RP1, Pyruvate, phosphate dikinase regulatory protein 1, chloroplastic, Arabidopsis thaliana

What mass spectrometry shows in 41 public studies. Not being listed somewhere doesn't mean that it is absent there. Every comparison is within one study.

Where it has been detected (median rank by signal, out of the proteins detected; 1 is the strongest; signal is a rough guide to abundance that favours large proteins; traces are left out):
leaf: #720 of 2800 (11 studies, middle half 630 to 990)
rosette: #770 of 3100 (4 studies, 620 to 1500)
whole plant: #1400 of 4600 (5 studies, 950 to 3000)
seedling: #1400 of 4300 (13 studies, middle half 1100 to 1800)
seedling (Arabidopsis thaliana with Actinacidiphila bryophytorum): #1100 of 2400 (1 study)
seedling (Arabidopsis thaliana with Actinacidiphila cocklensis): #1100 of 2400 (1 study)
leaf epidermis: #1700 of 3700 (1 study)
shoot: #1900 of 4400 (5 studies, 870 to 3900)

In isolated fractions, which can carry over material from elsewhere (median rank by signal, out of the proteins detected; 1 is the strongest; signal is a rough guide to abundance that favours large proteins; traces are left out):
chloroplasts: #990 of 3700 (1 study)

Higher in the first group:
rosette leaves of Arabidopsis thaliana Col-0 plants | combined high light and chilling stress (72 h) vs control conditions, in Col-0 | 1.6-fold (n=3)
seedlings of Arabidopsis thaliana Col-0 | clpc1 mutant vs wild type | 1.9-fold (n=3)
whole seedlings of Arabidopsis thaliana Col-0 grown 3 days in the dark | 24 h white light vs 0 h (etiolated) | 7.8-fold (n=3)
whole seedlings of Arabidopsis thaliana Col-0 grown 3 days in the dark | 48 h white light vs 0 h (etiolated) | 15-fold (n=3)
whole seedlings of Arabidopsis thaliana Col-0 grown 3 days in the dark | 72 h white light vs 0 h (etiolated) | 27-fold (n=3)
whole seedlings of Arabidopsis thaliana Col-0 grown 3 days in the dark | 96 h white light vs 0 h (etiolated) | 32-fold (n=3)
shoots of Arabidopsis thaliana seedlings | 48 h phosphate resupply vs continued phosphate starvation | 2.8-fold (n=4)

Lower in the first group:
rosette leaves of hydroponically grown Arabidopsis thaliana Col-0 plants | simultaneous copper and iron deficiency vs control | 1.6-fold (n=4)
leaves of 28-day-old Arabidopsis thaliana plants | pNHP1 line vs wild type | 1.6-fold (n=3)
leaves of 28-day-old Arabidopsis thaliana plants | pNHP2 line vs wild type | 1.8-fold (n=3)
15-day-old Arabidopsis thaliana Col-0 seedlings grown on MS agar with 1% sucrose | cycloheximide (24 h) vs no cycloheximide (24 h), wild type | 1.8-fold (n=5)
6-day-old Arabidopsis thaliana Col-0 seedlings | lincomycin vs untreated, in Col-0 | quantified only in Col-0 control (n=3)
Arabidopsis thaliana Col-0 plants | carbon starvation vs control with carbon | 2-fold (n=4)
Arabidopsis thaliana Col-0 plants | nitrogen starvation vs control with nitrogen | 2.2-fold (n=4)
Arabidopsis thaliana plants | carbon starvation vs control with carbon, in atg5 knockout | 38-fold (n=4)
Arabidopsis thaliana plants | nitrogen starvation vs control with nitrogen, in atg5 knockout | 1.9-fold (n=4); this study has 4 more such comparisons